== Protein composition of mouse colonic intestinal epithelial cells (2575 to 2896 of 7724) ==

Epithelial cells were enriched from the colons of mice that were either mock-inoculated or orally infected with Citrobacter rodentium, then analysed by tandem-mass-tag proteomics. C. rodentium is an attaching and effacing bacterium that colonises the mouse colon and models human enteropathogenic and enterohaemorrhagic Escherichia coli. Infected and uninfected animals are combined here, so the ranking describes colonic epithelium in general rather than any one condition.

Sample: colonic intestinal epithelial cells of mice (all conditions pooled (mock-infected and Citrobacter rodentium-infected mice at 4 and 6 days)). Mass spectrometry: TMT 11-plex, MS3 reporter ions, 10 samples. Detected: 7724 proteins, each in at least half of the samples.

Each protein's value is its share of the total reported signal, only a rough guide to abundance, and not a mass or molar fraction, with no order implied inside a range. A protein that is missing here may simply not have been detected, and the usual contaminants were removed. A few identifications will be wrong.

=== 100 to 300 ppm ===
Acidic leucine-rich nuclear phosphoprotein 32 family member A (Anp32a); Ataxin-10 (Atxn10); Caveolin-1 (Cav1); L-xylulose reductase (Dcxr); Protein EFR3 homolog A (Efr3a); Translation initiation factor eIF2B subunit alpha (Eif2b1); Bifunctional epoxide hydrolase 2 (Ephx2); Endoplasmic reticulum-Golgi intermediate compartment protein 3 (Ergic3); GTP-binding protein 1 (Gtpbp1); GTP-binding protein 10 (Gtpbp10); Indoleamine 2,3-dioxygenase 1 (Ido1); Kelch-like ECH-associated protein 1 (Keap1); Protein KHNYN (Khnyn); Mediator of RNA polymerase II transcription subunit 23 (Med23); Hepatocyte growth factor receptor (Met); Large ribosomal subunit protein uL11m (Mrpl11); Large ribosomal subunit protein bL27m (Mrpl27); Large ribosomal subunit protein mL41 (Mrpl41); Large ribosomal subunit protein mL51 (Mrpl51).
Nicotinate phosphoribosyltransferase (Naprt); Negative elongation factor A (Nelfa); NHL repeat-containing protein 2 (Nhlrc2); PCI domain-containing protein 2 (Pcid2); Peptidyl-prolyl cis-trans isomerase-like 4 (Ppil4); Presenilin-1 (Psen1); Rab GTPase-activating protein 1-like (Rabgap1l); Ribosomal protein S6 kinase alpha-4 (Rps6ka4); Sorting nexin-3 (Snx3); TBC1 domain family member 9B (Tbc1d9b); Transmembrane emp24 domain-containing protein 5 (Tmed5); RING finger protein unkempt homolog (Unk); Ubiquitin carboxyl-terminal hydrolase 39 (Usp39); Ubiquitin carboxyl-terminal hydrolase 43 (Usp43); Vacuolar protein sorting-associated protein 41 homolog (Vps41); Z-DNA-binding protein 1 (Zbp1).

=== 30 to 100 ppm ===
ATP-binding cassette sub-family B member 10, mitochondrial (Abcb10); Mitochondrial potassium channel ATP-binding subunit (Abcb8); Monoacylglycerol lipase ABHD2 (Abhd2); Cytosolic acyl coenzyme A thioester hydrolase (Acot7); Beta-centractin (Actr1b); Disintegrin and metalloproteinase domain-containing protein 9 (Adam9); Uncharacterized aarF domain-containing protein kinase 5 (Adck5); Adenylate cyclase type 6 (Adcy6); ATPase family gene 2 protein homolog A (Afg2a); Mitochondrial inner membrane m-AAA protease component AFG3L1 (Afg3l1); Alpha-2-HS-glycoprotein (Ahsg); Aminoacyl tRNA synthase complex-interacting multifunctional protein 2 (Aimp2); A-kinase anchor protein 8 (Akap8); Delta-aminolevulinic acid dehydratase (Alad); Alpha-1,3/1,6-mannosyltransferase ALG2 (Alg2); Polyunsaturated fatty acid lipoxygenase ALOX15 (Alox15); N-acetylglucosamine-6-phosphate deacetylase (Amdhd2); Anaphase-promoting complex subunit 7 (Anapc7).
Ankyrin repeat and MYND domain-containing protein 2 (Ankmy2); Ankyrin repeat domain-containing protein 13A (Ankrd13a); Anoctamin-9 (Ano9); AP-2 complex subunit sigma (Ap2s1); DNA dC->dU-editing enzyme APOBEC-3 (Apobec3); MICOS complex subunit Mic26 (Apoo); Serine/threonine-protein kinase A-Raf (Araf); Arginine and glutamate-rich protein 1 (Arglu1); Armadillo repeat-containing protein 10 (Armc10); Arf-GAP with SH3 domain, ANK repeat and PH domain-containing protein 2 (Asap2); ATP synthase F(0) complex subunit e, mitochondrial (Atp5me); Late secretory pathway protein AVL9 homolog (Avl9); Beta-1,3-glucosyltransferase (B3glct); Beta-1,4-N-acetylgalactosaminyltransferase 3 (B4galnt3); Breast cancer anti-estrogen resistance protein 1 (Bcar1); Bcl-2-like protein 13 (Bcl2l13); Protein BNIP5 (Bnip5); Ribosome biogenesis protein BRX1 homolog (Brix1).
Calmodulin-like protein 4 (Calml4); Calpain-7 (Capn7); Cystathionine beta-synthase (Cbs); Coiled-coil domain-containing protein 6 (Ccdc6); CD151 antigen (Cd151); CD44 antigen (Cd44); Cell division cycle protein 23 homolog (Cdc23); Cyclin-dependent kinase 1 (Cdk1); Cyclin-dependent kinase 11B (Cdk11b); Cyclin-dependent kinase 5 (Cdk5); Phosphatidate cytidylyltransferase 1 (Cds1); Pyrethroid hydrolase Ces2a (Ces2a); Complement factor H (Cfh); Coiled-coil-helix-coiled-coil-helix domain-containing protein 2 (Chchd2); Chromodomain-helicase-DNA-binding protein 2 (Chd2); Chromogranin-A (Chga); Chitinase-like protein 3 (Chil3); Charged multivesicular body protein 2a (Chmp2a).
Calcineurin B homologous protein 1 (Chp1); CDGSH iron-sulfur domain-containing protein 2 (Cisd2); Claudin-7 (Cldn7); Chloride intracellular channel protein 5 (Clic5); Atypical kinase COQ8B, mitochondrial (Coq8b); Ceruloplasmin (Cp); Oxygen-dependent coproporphyrinogen-III oxidase, mitochondrial (Cpox); Serine/threonine-protein phosphatase CPPED1 (Cpped1); Cleavage and polyadenylation specificity factor subunit 6 (Cpsf6); Complement component receptor 1-like protein (Cr1l); Quinone oxidoreductase (Cryz); Cystathionine gamma-lyase (Cth); Beta-catenin-like protein 1 (Ctnnbl1); Procathepsin L (Ctsl); CTTNBP2 N-terminal-like protein (Cttnbp2nl); PGAP2-interacting protein (Cwh43); NADH-cytochrome b5 reductase 1 (Cyb5r1); CXXC motif containing zinc binding protein (Czib).
DDB1- and CUL4-associated factor 13 (Dcaf13); Probable ATP-dependent RNA helicase DDX10 (Ddx10); Delta(24)-sterol reductase (Dhcr24); Dihydrofolate reductase (Dhfr); Short-chain dehydrogenase/reductase 3 (Dhrs3); DNA methyltransferase 1-associated protein 1 (Dmap1); Dedicator of cytokinesis protein 11 (Dock11); Dolichol-phosphate mannosyltransferase subunit 1 (Dpm1); Dipeptidyl peptidase 9 (Dpp9); Dynein light chain 2, cytoplasmic (Dynll2); Enhancer of mRNA-decapping protein 3 (Edc3); Eukaryotic translation initiation factor 2-alpha kinase 3 (Eif2ak3); Eukaryotic translation initiation factor 3 subunit J-B (Eif3j2); Eukaryotic translation initiation factor 3 subunit K (Eif3k); Engulfment and cell motility protein 1 (Elmo1); Emerin (Emd); Protein 4.1 (Epb41); Endoplasmic reticulum-Golgi intermediate compartment protein 1 (Ergic1).
Enhancer of rudimentary homolog (Erh); Endoplasmic reticulum lectin 1 (Erlec1); Exosome complex exonuclease RRP42 (Exosc7); Fatty-acid amide hydrolase 1 (Faah); Protein FAM162A (Fam162a); Fatty acyl-CoA reductase 1 (Far1); FAST kinase domain-containing protein 5, mitochondrial (Fastkd5); FGFR1 oncogene partner 2 homolog (Fgfr1op2); Acidic fibroblast growth factor intracellular-binding protein (Fibp); Peptidyl-prolyl cis-trans isomerase FKBP11 (Fkbp11); Flotillin-2 (Flot2); GA-binding protein alpha chain (Gabpa); Polypeptide N-acetylgalactosaminyltransferase 2 (Galnt2); Glutaredoxin-related protein 5, mitochondrial (Glrx5); Guanine nucleotide-binding protein G(I)/G(S)/G(O) subunit gamma-12 (Gng12); Dihydroxyacetone phosphate acyltransferase (Gnpat); Golgi-associated PDZ and coiled-coil motif-containing protein (Gopc); Protein GPR107 (Gpr107).
Phospholipid hydroperoxide glutathione peroxidase GPX4 (Gpx4); Glyoxylate reductase/hydroxypyruvate reductase (Grhpr); Growth hormone-regulated TBC protein 1 (Grtp1); Hepatoma-derived growth factor-related protein 2 (Hdgfl2); High mobility group protein B3 (Hmgb3); Heterogeneous nuclear ribonucleoprotein D-like (Hnrnpdl); Heat shock protein beta-1 (Hspb1); Basement membrane-specific heparan sulfate proteoglycan core protein (Hspg2); Islet cell autoantigen 1 (Ica1); Insulin-like growth factor 2 mRNA-binding protein 2 (Igf2bp2); Interleukin-13 receptor subunit alpha-1 (Il13ra1); Integrator complex subunit 11 (Ints11); Interferon regulatory factor 6 (Irf6); Isochorismatase domain-containing protein 1 (Isoc1); Integrin alpha-5 (Itga5); Integrin alpha-M (Itgam); Inter-alpha-trypsin inhibitor heavy chain H5 (Itih5); Probable JmjC domain-containing histone demethylation protein 2C (Jmjd1c).
Lysine-specific demethylase 5C (Kdm5c); Importin subunit alpha-3 (Kpna4); L-2-hydroxyglutarate dehydrogenase, mitochondrial (L2hgdh); Laminin subunit alpha-3 (Lama3); Ragulator complex protein LAMTOR1 (Lamtor1); Ragulator complex protein LAMTOR5 (Lamtor5); La-related protein 4 (Larp4); Probable D-lactate dehydrogenase, mitochondrial (Ldhd); Leukocyte receptor cluster member 8 homolog (Leng8); Lysophospholipid acyltransferase 5 (Lpcat3); Leucine-rich repeat-containing protein 57 (Lrrc57); Volume-regulated anion channel subunit LRRC8A (Lrrc8a); Volume-regulated anion channel subunit LRRC8E (Lrrc8e); Large subunit GTPase 1 homolog (Lsg1); Lymphocyte antigen 6C1 (Ly6c1); Acyl-protein thioesterase 1 (Lypla1); Dolichyl-diphosphooligosaccharide--protein glycosyltransferase subunit MAGT1 (Magt1); Dual specificity mitogen-activated protein kinase kinase 3 (Map2k3).
Dual specificity mitogen-activated protein kinase kinase 4 (Map2k4); Mitogen-activated protein kinase kinase kinase 5 (Map3k5); Mediator of RNA polymerase II transcription subunit 14 (Med14); Mediator of RNA polymerase II transcription subunit 16 (Med16); Meprin A subunit alpha (Mep1a); Methyltransferase-like 26 (Mettl26); MICOS complex subunit MIC13 (Micos13); Ubiquitin carboxyl-terminal hydrolase MINDY-1 (Mindy1); Mixed lineage kinase domain-like protein (Mlkl); MMS19 nucleotide excision repair protein homolog (Mms19); Adenylyltransferase and sulfurtransferase MOCS3 (Mocs3); Double-strand break repair protein MRE11 (Mre11); Large ribosomal subunit protein uL16m (Mrpl16); Large ribosomal subunit protein mL62 (Mrpl58); Small ribosomal subunit protein uS17m (Mrps17); Small ribosomal subunit protein mS26 (Mrps26); Small ribosomal subunit protein mS34 (Mrps34); RNA-binding protein Musashi homolog 2 (Msi2).
Methylsterol monooxygenase 1 (Msmo1); Moesin (Msn); Metastasis-associated protein MTA1 (Mta1); Metastasis-associated protein MTA3 (Mta3); Diphosphomevalonate decarboxylase (Mvd); NAD(P)H-hydrate epimerase (Naxe); Nuclear receptor corepressor 2 (Ncor2); Nucleoporin NDC1 (Ndc1); Negative elongation factor D (Nelfcd); Negative elongation factor E (Nelfe); Nitric oxide-associated protein 1 (Noa1); Nucleolar protein 11 (Nol11); Nebulin-related-anchoring protein (Nrap); Nucleoporin Nup37 (Nup37); 2'-5'-oligoadenylate synthase 3 (Oas3); Oxysterol-binding protein-related protein 3 (Osbpl3); Oxysterol-binding protein-related protein 8 (Osbpl8); 3-oxoacyl-[acyl-carrier-protein] synthase, mitochondrial (Oxsm).
Serine/threonine-protein kinase PAK 4 (Pak4); Poly(A) polymerase alpha (Papola); Programmed cell death protein 5 (Pdcd5); [Pyruvate dehydrogenase (acetyl-transferring)] kinase isozyme 3, mitochondrial (Pdk3); Peroxisomal trans-2-enoyl-CoA reductase (Pecr); Peroxisomal biogenesis factor 3 (Pex3); Prefoldin subunit 5 (Pfdn5); PHD finger protein 6 (Phf6); Phospholipase B-like 1 (Plbd1); Pleckstrin homology domain-containing family G member 3 (Plekhg3); Plasminogen receptor (KT) (Plgrkt); Serine/threonine-protein kinase PLK1 (Plk1); Polymerase delta-interacting protein 2 (Poldip2); DNA-directed RNA polymerase, mitochondrial (Polrmt); Suppressor of SWI4 1 homolog (Ppan); Phosphopantothenate--cysteine ligase (Ppcs); Peptidyl-prolyl cis-trans isomerase G (Ppig); Protein phosphatase 1B (Ppm1b).
Calcineurin subunit B type 1 (Ppp3r1); Serine/threonine-protein phosphatase 4 regulatory subunit 2 (Ppp4r2); Polyglutamine-binding protein 1 (Pqbp1); Proline dehydrogenase 1, mitochondrial (Prodh); U4/U6 small nuclear ribonucleoprotein Prp31 (Prpf31); 26S proteasome non-ATPase regulatory subunit 14 (Psmd14); Tyrosine-protein phosphatase non-receptor type 12 (Ptpn12); Tyrosine-protein phosphatase non-receptor type 9 (Ptpn9); tRNA pseudouridine synthase Pus10 (Pus10); Pyrroline-5-carboxylate reductase 2 (Pycr2); Glycogen phosphorylase, liver form (Pygl); Dihydropteridine reductase (Qdpr); Sulfhydryl oxidase 2 (Qsox2); Ras-related protein Rab-43 (Rab43); Ras-related protein Rab-5A (Rab5a); Ras-related protein Rab-9A (Rab9a); Rab-like protein 3 (Rabl3); Ras-related C3 botulinum toxin substrate 1 (Rac1).
UV excision repair protein RAD23 homolog B (Rad23b); Regenerating islet-derived protein 3-gamma (Reg3g); Rab15 effector protein (Rep15); Replication factor C subunit 5 (Rfc5); Transforming protein RhoA (Rhoa); Mitochondrial Rho GTPase 2 (Rhot2); Protein XRP2 (Rp2); Large ribosomal subunit protein eL34 (Rpl34); Large ribosomal subunit protein eL33 (Rpl35a); Large ribosomal subunit protein P1 (Rplp1); Regulation of nuclear pre-mRNA domain-containing protein 1B (Rprd1b); RUS family member 1 (Rusf1); Protein S100-A16 (S100a16); Histone deacetylase complex subunit SAP18 (Sap18); Splicing factor 3B subunit 5 (Sf3b5); Splicing factor, suppressor of white-apricot homolog (Sfswap); Sideroflexin-5 (Sfxn5); SH3 domain-containing protein 21 (Sh3d21).
Endophilin-B2 (Sh3glb2); SHC-transforming protein 1 (Shc1); NAD-dependent protein deacetylase sirtuin-2 (Sirt2); Neutral amino acid transporter B(0) (Slc1a5); Acetyl-coenzyme A transporter 1 (Slc33a1); Choline transporter-like protein 1 (Slc44a1); Structural maintenance of chromosomes protein 5 (Smc5); Cyclic GMP-AMP phosphodiesterase SMPDL3A (Smpdl3a); Vacuolar-sorting protein SNF8 (Snf8); Sorting nexin-27 (Snx27); SPATS2-like protein (Spats2l); Proto-oncogene tyrosine-protein kinase Src (Src); Splicing regulatory glutamine/lysine-rich protein 1 (Srek1); Serine/arginine-rich splicing factor 4 (Srsf4); Protein phosphatase Slingshot homolog 3 (Ssh3); Signal transducing adapter molecule 1 (Stam); Metalloreductase STEAP3 (Steap3); Stimulator of interferon genes protein (Sting1).
Syntaxin-4 (Stx4); Surfeit locus protein 6 (Surf6); Synaptotagmin-like protein 1 (Sytl1); Phosphatidate cytidylyltransferase, mitochondrial (Tamm41); Tubulin-specific chaperone A (Tbca); Tubulin-specific chaperone D (Tbcd); Serine/threonine-protein kinase TBK1 (Tbk1); TRPM8 channel-associated factor 2 (Tcaf2); Transmembrane emp24 domain-containing protein 4 (Tmed4); Trimethyllysine dioxygenase, mitochondrial (Tmlhe); Tensin-2 (Tns2); Target of Myb1 membrane trafficking protein (Tom1); Mitochondrial import receptor subunit TOM20 homolog (Tomm20); DNA topoisomerase 3-beta-1 (Top3b); Torsin-1A-interacting protein 1 (Tor1aip1); TOX high mobility group box family member 4 (Tox4); Tropomyosin alpha-1 chain (Tpm1); E3 ubiquitin-protein ligase TRIM33 (Trim33).
Activating signal cointegrator 1 (Trip4); tRNA methyltransferase 10 homolog C (Trmt10c); tRNA (uracil-5-)-methyltransferase homolog A (Trmt2a); Translin-associated protein X (Tsnax); Tetratricopeptide repeat protein 7A (Ttc7a); Non-receptor tyrosine-protein kinase TYK2 (Tyk2); Ubiquitin-protein ligase E3C (Ube3c); E3 ubiquitin-protein ligase UBR1 (Ubr1); UBX domain-containing protein 1 (Ubxn1); UBX domain-containing protein 6 (Ubxn6); Ubiquitin carboxyl-terminal hydrolase 33 (Usp33); Vacuolar protein sorting-associated protein 26B (Vps26b); Vacuolar protein sorting-associated protein 33A (Vps33a); NEDD4-like E3 ubiquitin-protein ligase WWP2 (Wwp2); Exportin-6 (Xpo6); Synaptobrevin homolog YKT6 (Ykt6); DBIRD complex subunit ZNF326 (Znf326).